## Mouse plasma metabolites after 11 Gy gamma irradiation in iron-loaded mice, positive-ion LC-MS

Mice received intravenous iron dextran over two weeks to model transfusional iron overload. They were then given 11 Gy of caesium-137 gamma radiation in two fractions three hours apart, which is enough to ablate the bone marrow. Heparinized plasma was taken by cardiac puncture four days later and compared with plasma from iron-loaded, non-irradiated mice.

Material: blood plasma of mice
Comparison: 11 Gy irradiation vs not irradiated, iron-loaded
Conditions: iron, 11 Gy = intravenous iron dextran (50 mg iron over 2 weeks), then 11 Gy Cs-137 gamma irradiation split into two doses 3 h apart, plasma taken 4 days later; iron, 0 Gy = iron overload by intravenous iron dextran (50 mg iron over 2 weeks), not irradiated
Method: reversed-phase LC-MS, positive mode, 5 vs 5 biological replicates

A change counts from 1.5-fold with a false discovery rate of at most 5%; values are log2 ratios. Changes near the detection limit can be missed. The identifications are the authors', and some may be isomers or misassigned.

Of 79 compounds compared, 1 was higher and 6 lower in “iron, 11 Gy” than in “iron, 0 Gy”.

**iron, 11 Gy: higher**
Cystine: +1.0, 5/5 agree.

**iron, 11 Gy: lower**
Serotonin: -1.9, 2/2 agree; Indole-3-acetaldehyde: -1.7, 5/5 agree; Pyridoxal: -1.2, 5/5 agree; IDP: -1.1, 5/5 agree; CAR 5:1: -1.0, 5/5 agree; Cytosine: -0.8, 5/5 agree.

Several of the decreases involve tryptophan products: serotonin, and indole-3-acetaldehyde, which gut microbes as well as host enzymes can make. Most circulating serotonin is stored in platelets, so the fall may reflect platelet loss after marrow injury and platelet activation during blood collection, rather than changes in serotonin synthesis. Cystine, the oxidized dimer of cysteine, rises.